== Signal peptidase complex subunit 3 (SPCS3) in Bos taurus ==

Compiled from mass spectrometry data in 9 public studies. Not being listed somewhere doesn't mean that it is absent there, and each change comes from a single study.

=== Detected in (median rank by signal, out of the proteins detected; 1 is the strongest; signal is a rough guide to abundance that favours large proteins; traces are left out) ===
- myoblasts | no. 400 of 4800 (1 study)
- milk somatic cells | no. 340 of 1500 (1 study)
- sperm | no. 950 of 1700 (3 studies, 630 to 960)
- anterior pituitary | no. 1600 of 3800 (1 study)
- MDBK cells (Bos taurus with Caprine alphaherpesvirus 1) | no. 1500 of 3100 (1 study)
- MDBK cells | no. 1500 of 3100 (1 study)
- testis | no. 2100 of 4400 (1 study)
- kidney | no. 2500 of 5200 (1 study)